**Protein abundance in human T-47D breast cancer cells and lysates treated with a copper(I)-nitrene methionine-labeling probe (1 to 255 of 3067)**

T-47D is a luminal breast carcinoma cell line. Here, either its lysate or intact living cells were exposed to a sulfonyl-based probe together with copper(I) bromide, a pairing that attaches a stable sulfonyl sulfimide to methionine side chains, at a range of probe doses. Some lysates were first oxidized with hydrogen peroxide, which turns methionine into methionine sulfoxide and should protect those residues from the probe. Proteins were digested and measured directly, without pulling down labeled proteins, so the list reflects the overall protein content of the cells.

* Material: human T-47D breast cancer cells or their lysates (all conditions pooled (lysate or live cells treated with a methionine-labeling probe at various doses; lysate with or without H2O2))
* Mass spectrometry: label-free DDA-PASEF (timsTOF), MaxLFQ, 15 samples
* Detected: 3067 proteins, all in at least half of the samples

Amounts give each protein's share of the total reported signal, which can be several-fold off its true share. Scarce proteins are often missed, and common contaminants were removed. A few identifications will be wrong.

| gene name | accession | protein name | share (ppm) |
| --- | --- | --- | --- |
| ACTG1 | P63261 | Actin, cytoplasmic 2 | 18000 |
| KRT8 | P05787 | Keratin, type II cytoskeletal 8 | 11000 |
| HSPB1 | P04792 | Heat shock protein beta-1 | 7500 |
| TUBA1C | Q9BQE3 | Tubulin alpha-1C chain | 7400 |
| ENO1 | P06733 | Alpha-enolase | 7300 |
| HSP90AB1 | P08238 | Heat shock protein HSP 90-beta | 7200 |
| H4C1 | P62805 | Histone H4 | 7000 |
| HSPA5 | P11021 | Endoplasmic reticulum chaperone BiP | 6400 |
| PPIA | P62937 | Peptidyl-prolyl cis-trans isomerase A | 6400 |
| GAPDH | P04406 | Glyceraldehyde-3-phosphate dehydrogenase | 6200 |
| EEF1A1 | P68104 | Elongation factor 1-alpha 1 | 6200 |
| MDH2 | P40926 | Malate dehydrogenase, mitochondrial | 6000 |
| TUBB | P07437 | Tubulin beta chain | 6000 |
| KRT19 | P08727 | Keratin, type I cytoskeletal 19 | 6000 |
| HSPA8 | P11142 | Heat shock cognate 71 kDa protein | 5900 |
| H2BC12 | O60814 | Histone H2B type 1-K | 5400 |
| RPS27A | P62979 | Ubiquitin-ribosomal protein eS31 fusion protein | 5400 |
| HSP90AA1 | P07900 | Heat shock protein HSP 90-alpha | 5300 |
| CFL1 | P23528 | Cofilin-1 | 5000 |
| HNRNPA2B1 | P22626 | Heterogeneous nuclear ribonucleoproteins A2/B1 | 4800 |
| HSPD1 | P10809 | 60 kDa heat shock protein, mitochondrial | 4800 |
| ATP5F1B | P06576 | ATP synthase F(1) complex subunit beta, mitochondrial | 4700 |
| HSPE1 | P61604 | 10 kDa heat shock protein, mitochondrial | 4600 |
| PFN1 | P07737 | Profilin-1 | 4500 |
| KRT18 | P05783 | Keratin, type I cytoskeletal 18 | 4400 |
| ALDOA | P04075 | Fructose-bisphosphate aldolase A | 4300 |
| YWHAE | P62258 | 14-3-3 protein epsilon | 4200 |
| NPM1 | P06748 | Nucleophosmin | 4100 |
| PGK1 | P00558 | Phosphoglycerate kinase 1 | 4000 |
| PKM | P14618 | Pyruvate kinase PKM | 4000 |
| H2AC20 | Q16777 | Histone H2A type 2-C | 3900 |
| TUBA4A | P68366 | Tubulin alpha-4A chain | 3800 |
| PDIA3 | P30101 | Protein disulfide-isomerase A3 | 3800 |
| P4HB | P07237 | Protein disulfide-isomerase | 3700 |
| TUBB4B | P68371 | Tubulin beta-4B chain | 3700 |
| RPLP2 | P05387 | Large ribosomal subunit protein P2 | 3600 |
| HSP90B1 | P14625 | Endoplasmin | 3600 |
| HSPA1A | P0DMV8 | Heat shock 70 kDa protein 1A | 3400 |
| HSPA9 | P38646 | Stress-70 protein, mitochondrial | 3300 |
| ATP5F1A | P25705 | ATP synthase F(1) complex subunit alpha, mitochondrial | 3300 |
| LDHA | P00338 | L-lactate dehydrogenase A chain | 3200 |
| PGAM1 | P18669 | Phosphoglycerate mutase 1 | 3200 |
| TXN | P10599 | Thioredoxin | 3100 |
| H1-4 | P10412 | Histone H1.4 | 3000 |
| PPIB | P23284 | Peptidyl-prolyl cis-trans isomerase B | 3000 |
| PRDX1 | Q06830 | Peroxiredoxin-1 | 2900 |
| PEBP1 | P30086 | Phosphatidylethanolamine-binding protein 1 | 2900 |
| HNRNPA1 | P09651 | Heterogeneous nuclear ribonucleoprotein A1 | 2800 |
| TPI1 | P60174 | Triosephosphate isomerase | 2800 |
| MIF | P14174 | Macrophage migration inhibitory factor | 2700 |
| CANX | P27824 | Calnexin | 2600 |
| HNRNPD | Q14103 | Heterogeneous nuclear ribonucleoprotein D0 | 2600 |
| CALR | P27797 | Calreticulin | 2500 |
| HNRNPK | P61978 | Heterogeneous nuclear ribonucleoprotein K | 2500 |
| CTSD | P07339 | Cathepsin D | 2400 |
| CS | O75390 | Citrate synthase, mitochondrial | 2400 |
| ALDOC | P09972 | Fructose-bisphosphate aldolase C | 2400 |
| PRDX6 | P30041 | Peroxiredoxin-6 | 2400 |
| YWHAZ | P63104 | 14-3-3 protein zeta/delta | 2300 |
| RPS16 | P62249 | Small ribosomal subunit protein uS9 | 2300 |
| CALM1 | P0DP23 | Calmodulin-1 | 2300 |
| SLC25A5 | P05141 | ADP/ATP translocase 2 | 2200 |
| SOD1 | P00441 | Superoxide dismutase [Cu-Zn] | 2200 |
| NME2 | P22392 | Nucleoside diphosphate kinase B | 2200 |
| RPLP1 | P05386 | Large ribosomal subunit protein P1 | 2200 |
| EEF1G | P26641 | Elongation factor 1-gamma | 2100 |
| PRDX5 | P30044 | Peroxiredoxin-5, mitochondrial | 2000 |
| TKT | P29401 | Transketolase | 2000 |
| TUFM | P49411 | Elongation factor Tu, mitochondrial | 2000 |
| C1QBP | Q07021 | Complement component 1 Q subcomponent-binding protein, mitochondrial | 2000 |
| HNRNPH1 | P31943 | Heterogeneous nuclear ribonucleoprotein H | 2000 |
| HNRNPC | P07910 | Heterogeneous nuclear ribonucleoproteins C1/C2 | 2000 |
| RPSA | P08865 | Small ribosomal subunit protein uS2 | 1900 |
| CKB | P12277 | Creatine kinase B-type | 1900 |
| UBA1 | P22314 | Ubiquitin-like modifier-activating enzyme 1 | 1900 |
| RAN | P62826 | GTP-binding nuclear protein Ran | 1800 |
| EEF2 | P13639 | Elongation factor 2 | 1800 |
| EIF4A1 | P60842 | Eukaryotic initiation factor 4A-I | 1800 |
| SET | Q01105 | Protein SET | 1800 |
| SLC25A3 | Q00325 | Solute carrier family 25 member 3 | 1800 |
| FASN | P49327 | Fatty acid synthase | 1700 |
| RPL18 | Q07020 | Large ribosomal subunit protein eL18 | 1600 |
| RPLP0 | P05388 | Large ribosomal subunit protein uL10 | 1600 |
| HNRNPF | P52597 | Heterogeneous nuclear ribonucleoprotein F | 1600 |
| NCL | P19338 | Nucleolin | 1600 |
| FKBP4 | Q02790 | Peptidyl-prolyl cis-trans isomerase FKBP4 | 1600 |
| RAB1A | P62820 | Ras-related protein Rab-1A | 1600 |
| VDAC2 | P45880 | Non-selective voltage-gated ion channel VDAC2 | 1600 |
| ACAT1 | P24752 | Acetyl-CoA acetyltransferase, mitochondrial | 1600 |
| HNRNPU | Q00839 | Heterogeneous nuclear ribonucleoprotein U | 1600 |
| MT-CO2 | P00403 | Cytochrome c oxidase subunit 2 | 1500 |
| ARF1 | P84077 | ADP-ribosylation factor 1 | 1500 |
| RPL11 | P62913 | Large ribosomal subunit protein uL5 | 1500 |
| ARHGDIA | P52565 | Rho GDP-dissociation inhibitor 1 | 1500 |
| COX5A | P20674 | Cytochrome c oxidase subunit 5A, mitochondrial | 1500 |
| LDHB | P07195 | L-lactate dehydrogenase B chain | 1500 |
| NACA | E9PAV3 | Nascent polypeptide-associated complex subunit alpha, muscle-specific form | 1500 |
| GPI | P06744 | Glucose-6-phosphate isomerase | 1400 |
| HNRNPDL | O14979 | Heterogeneous nuclear ribonucleoprotein D-like | 1400 |
| ERP29 | P30040 | Endoplasmic reticulum resident protein 29 | 1400 |
| IDH2 | P48735 | Isocitrate dehydrogenase [NADP], mitochondrial | 1400 |
| AGR2 | O95994 | Anterior gradient protein 2 homolog | 1400 |
| GDI2 | P50395 | Rab GDP dissociation inhibitor beta | 1400 |
| COX7A2 | P14406 | Cytochrome c oxidase subunit 7A2, mitochondrial | 1400 |
| YBX1 | P67809 | Y-box-binding protein 1 | 1300 |
| EIF5A | P63241 | Eukaryotic translation initiation factor 5A-1 | 1300 |
| VDAC1 | P21796 | Non-selective voltage-gated ion channel VDAC1 | 1300 |
| RPL31 | P62899 | Large ribosomal subunit protein eL31 | 1300 |
| RPS4X | P62701 | Small ribosomal subunit protein eS4, X isoform | 1300 |
| RPL7 | P18124 | Large ribosomal subunit protein uL30 | 1300 |
| EEF1B2 | P24534 | Elongation factor 1-beta | 1300 |
| ACTB | P60709 | Actin, cytoplasmic 1 | 1300 |
| YWHAB | P31946 | 14-3-3 protein beta/alpha | 1300 |
| RPL23A | P62750 | Large ribosomal subunit protein uL23 | 1300 |
| YWHAG | P61981 | 14-3-3 protein gamma | 1300 |
| CLTC | Q00610 | Clathrin heavy chain 1 | 1300 |
| HNRNPM | P52272 | Heterogeneous nuclear ribonucleoprotein M | 1300 |
| PRDX4 | Q13162 | Peroxiredoxin-4 | 1200 |
| NHERF1 | O14745 | Na(+)/H(+) exchange regulatory cofactor NHE-RF1 | 1200 |
| TRIM28 | Q13263 | Transcription intermediary factor 1-beta | 1200 |
| PHGDH | O43175 | D-3-phosphoglycerate dehydrogenase | 1200 |
| PRDX2 | P32119 | Peroxiredoxin-2 | 1200 |
| RPL7A | P62424 | Large ribosomal subunit protein eL8 | 1200 |
| MYL6 | P60660 | Myosin light polypeptide 6 | 1200 |
| RPS2 | P15880 | Small ribosomal subunit protein uS5 | 1200 |
| NAP1L1 | P55209 | Nucleosome assembly protein 1-like 1 | 1200 |
| RAB14 | P61106 | Ras-related protein Rab-14 | 1200 |
| CCT6A | P40227 | T-complex protein 1 subunit zeta | 1200 |
| TAF15 | Q92804 | TATA-binding protein-associated factor 2N | 1200 |
| RPL4 | P36578 | Large ribosomal subunit protein uL4 | 1200 |
| RPL19 | P84098 | Large ribosomal subunit protein eL19 | 1200 |
| PRKCSH | P14314 | Glucosidase 2 subunit beta | 1200 |
| STIP1 | P31948 | Stress-induced-phosphoprotein 1 | 1200 |
| TFRC | P02786 | Transferrin receptor protein 1 | 1200 |
| RPS8 | P62241 | Small ribosomal subunit protein eS8 | 1200 |
| RPS25 | P62851 | Small ribosomal subunit protein eS25 | 1200 |
| RPL12 | P30050 | Large ribosomal subunit protein uL11 | 1100 |
| TPM3 | P06753 | Tropomyosin alpha-3 chain | 1100 |
| DHX9 | Q08211 | ATP-dependent RNA helicase A | 1100 |
| RAB7A | P51149 | Ras-related protein Rab-7a | 1100 |
| GANAB | Q14697 | Neutral alpha-glucosidase AB | 1100 |
| CKMT1A | P12532 | Creatine kinase U-type, mitochondrial | 1100 |
| DDX5 | P17844 | Probable ATP-dependent RNA helicase DDX5 | 1100 |
| LRRC59 | Q96AG4 | Leucine-rich repeat-containing protein 59 | 1100 |
| FH | P07954 | Fumarate hydratase, mitochondrial | 1100 |
| LAMP2 | P13473 | Lysosome-associated membrane glycoprotein 2 | 1100 |
| HSD17B10 | Q99714 | 3-hydroxyacyl-CoA dehydrogenase type-2 | 1100 |
| RMDN1 | Q96DB5 | Regulator of microtubule dynamics protein 1 | 1100 |
| EZR | P15311 | Ezrin | 1100 |
| HMGB1 | P09429 | High mobility group protein B1 | 1100 |
| PHB2 | Q99623 | Prohibitin-2 | 1100 |
| EEF1D | P29692 | Elongation factor 1-delta | 1100 |
| RPS18 | P62269 | Small ribosomal subunit protein uS13 | 1100 |
| AHCY | P23526 | Adenosylhomocysteinase | 1100 |
| ATP5PD | O75947 | ATP synthase peripheral stalk subunit d, mitochondrial | 1100 |
| PHB1 | P35232 | Prohibitin 1 | 1100 |
| ANP32A | P39687 | Acidic leucine-rich nuclear phosphoprotein 32 family member A | 1100 |
| ERH | P84090 | Enhancer of rudimentary homolog | 1100 |
| GSTM3 | P21266 | Glutathione S-transferase Mu 3 | 1100 |
| CCT4 | P50991 | T-complex protein 1 subunit delta | 1000 |
| XRCC5 | P13010 | X-ray repair cross-complementing protein 5 | 1000 |
| RPS20 | P60866 | Small ribosomal subunit protein uS10 | 1000 |
| H1-5 | P16401 | Histone H1.5 | 1000 |
| ATP5MG | O75964 | ATP synthase F(0) complex subunit g, mitochondrial | 1000 |
| SRSF2 | Q01130 | Serine/arginine-rich splicing factor 2 | 1000 |
| PRDX3 | P30048 | Thioredoxin-dependent peroxide reductase, mitochondrial | 1000 |
| VCP | P55072 | Transitional endoplasmic reticulum ATPase | 1000 |
| PCBP2 | Q15366 | Poly(rC)-binding protein 2 | 1000 |
| TMED10 | P49755 | Transmembrane emp24 domain-containing protein 10 | 1000 |
| RPS3 | P23396 | Small ribosomal subunit protein uS3 | 1000 |
| RPS19 | P39019 | Small ribosomal subunit protein eS19 | 1000 |
| GOT2 | P00505 | Aspartate aminotransferase, mitochondrial | 990 |
| PA2G4 | Q9UQ80 | Proliferation-associated protein 2G4 | 990 |
| NONO | Q15233 | Non-POU domain-containing octamer-binding protein | 990 |
| HNRNPA3 | P51991 | Heterogeneous nuclear ribonucleoprotein A3 | 990 |
| RPS13 | P62277 | Small ribosomal subunit protein uS15 | 990 |
| SFPQ | P23246 | Splicing factor, proline- and glutamine-rich | 990 |
| SSBP1 | Q04837 | Single-stranded DNA-binding protein, mitochondrial | 980 |
| LMNA | P02545 | Prelamin-A/C | 960 |
| MYH9 | P35579 | Myosin-9 | 960 |
| ETFA | P13804 | Electron transfer flavoprotein subunit alpha, mitochondrial | 960 |
| CCT8 | P50990 | T-complex protein 1 subunit theta | 960 |
| SRSF7 | Q16629 | Serine/arginine-rich splicing factor 7 | 960 |
| CLIC1 | O00299 | Chloride intracellular channel protein 1 | 960 |
| XRCC6 | P12956 | X-ray repair cross-complementing protein 6 | 960 |
| PCNA | P12004 | Proliferating cell nuclear antigen | 950 |
| ATP1A1 | P05023 | Sodium/potassium-transporting ATPase subunit alpha-1 | 950 |
| RPL9 | P32969 | Large ribosomal subunit protein uL6 | 950 |
| AK2 | P54819 | Adenylate kinase 2, mitochondrial | 940 |
| RPS7 | P62081 | Small ribosomal subunit protein eS7 | 940 |
| ILF2 | Q12905 | Interleukin enhancer-binding factor 2 | 940 |
| PTBP1 | P26599 | Polypyrimidine tract-binding protein 1 | 940 |
| PDIA6 | Q15084 | Protein disulfide-isomerase A6 | 940 |
| RPL17 | P18621 | Large ribosomal subunit protein uL22 | 930 |
| ST13 | P50502 | Hsc70-interacting protein | 930 |
| SNRPD2 | P62316 | Small nuclear ribonucleoprotein Sm D2 | 910 |
| HYOU1 | Q9Y4L1 | Hypoxia up-regulated protein 1 | 910 |
| MATR3 | P43243 | Matrin-3 | 910 |
| RPN1 | P04843 | Dolichyl-diphosphooligosaccharide--protein glycosyltransferase subunit 1 | 910 |
| NME1 | P15531 | Nucleoside diphosphate kinase A | 910 |
| EEF1A2 | Q05639 | Elongation factor 1-alpha 2 | 900 |
| ATP5PO | P48047 | ATP synthase peripheral stalk subunit OSCP, mitochondrial | 900 |
| RPL6 | Q02878 | Large ribosomal subunit protein eL6 | 890 |
| SUB1 | P53999 | Activated RNA polymerase II transcriptional coactivator p15 | 890 |
| PPA1 | Q15181 | Inorganic pyrophosphatase | 890 |
| RPS3A | P61247 | Small ribosomal subunit protein eS1 | 880 |
| CCT2 | P78371 | T-complex protein 1 subunit beta | 880 |
| RPL27 | P61353 | Large ribosomal subunit protein eL27 | 880 |
| RPS14 | P62263 | Small ribosomal subunit protein uS11 | 880 |
| PCBP1 | Q15365 | Poly(rC)-binding protein 1 | 870 |
| RPL13 | P26373 | Large ribosomal subunit protein eL13 | 860 |
| KPNB1 | Q14974 | Importin subunit beta-1 | 860 |
| TRAP1 | Q12931 | Heat shock protein 75 kDa, mitochondrial | 860 |
| VDAC3 | Q9Y277 | Non-selective voltage-gated ion channel VDAC3 | 860 |
| CRABP2 | P29373 | Cellular retinoic acid-binding protein 2 | 860 |
| EPHX1 | P07099 | Epoxide hydrolase 1 | 850 |
| SHMT2 | P34897 | Serine hydroxymethyltransferase, mitochondrial | 840 |
| PARK7 | Q99497 | Parkinson disease protein 7 | 840 |
| RPS9 | P46781 | Small ribosomal subunit protein uS4 | 840 |
| DLST | P36957 | Dihydrolipoyllysine-residue succinyltransferase component of 2-oxoglutarate dehydrogenase complex, mitochondrial | 840 |
| CSE1L | P55060 | Exportin-2 | 830 |
| PARP1 | P09874 | Poly [ADP-ribose] polymerase 1 | 830 |
| CCT3 | P49368 | T-complex protein 1 subunit gamma | 830 |
| YWHAQ | P27348 | 14-3-3 protein theta | 830 |
| H3-7 | Q5TEC6 | Histone H3-7 | 820 |
| SYNCRIP | O60506 | Heterogeneous nuclear ribonucleoprotein Q | 820 |
| RACK1 | P63244 | Small ribosomal subunit protein RACK1 | 810 |
| RPL13A | P40429 | Large ribosomal subunit protein uL13 | 800 |
| AHNAK | Q09666 | Neuroblast differentiation-associated protein AHNAK | 800 |
| TALDO1 | P37837 | Transaldolase | 790 |
| PTGES3 | Q15185 | Prostaglandin E synthase 3 | 790 |
| RPL22 | P35268 | Large ribosomal subunit protein eL22 | 790 |
| LAMP1 | P11279 | Lysosome-associated membrane glycoprotein 1 | 790 |
| HADHA | P40939 | Trifunctional enzyme subunit alpha, mitochondrial | 780 |
| UQCRC2 | P22695 | Cytochrome b-c1 complex subunit 2, mitochondrial | 780 |
| NPEPPS | P55786 | Puromycin-sensitive aminopeptidase | 770 |
| TMEM109 | Q9BVC6 | Voltage-gated monoatomic cation channel TMEM109 | 770 |
| MRPL12 | P52815 | Large ribosomal subunit protein bL12m | 770 |
| FLNB | O75369 | Filamin-B | 770 |
| UBE2N | P61088 | Ubiquitin-conjugating enzyme E2 N | 770 |
| EIF4H | Q15056 | Eukaryotic translation initiation factor 4H | 770 |
| ILF3 | Q12906 | Interleukin enhancer-binding factor 3 | 770 |
| RBMX | P38159 | RNA-binding motif protein, X chromosome | 770 |
| HDGF | P51858 | Hepatoma-derived growth factor | 770 |
| TAGLN2 | P37802 | Transgelin-2 | 770 |
| RPS28 | P62857 | Small ribosomal subunit protein eS28 | 770 |
| LMNB1 | P20700 | Lamin-B1 | 770 |
| MDH1 | P40925 | Malate dehydrogenase, cytoplasmic | 760 |
| SRP14 | P37108 | Signal recognition particle 14 kDa protein | 760 |
| ECH1 | Q13011 | Delta(3,5)-Delta(2,4)-dienoyl-CoA isomerase, mitochondrial | 760 |
| COX5B | P10606 | Cytochrome c oxidase subunit 5B, mitochondrial | 760 |
| RPL24 | P83731 | Large ribosomal subunit protein eL24 | 750 |
| ACLY | P53396 | ATP-citrate synthase | 750 |
| CCT7 | Q99832 | T-complex protein 1 subunit eta | 750 |
| RAB11B | Q15907 | Ras-related protein Rab-11B | 740 |

Cytoplasmic actin and tubulins dominate the top of the list, along with heat shock chaperones and glycolytic enzymes such as enolase, GAPDH, aldolase and pyruvate kinase. The simple-epithelium keratins 8, 18 and 19 are prominent, as expected for a luminal epithelial carcinoma line. Values are each protein's share of the total measured intensity, not absolute amounts. They pool lysate and live-cell samples across probe doses and peroxide treatments, and chemical modification of methionine may slightly alter how well some peptides are detected.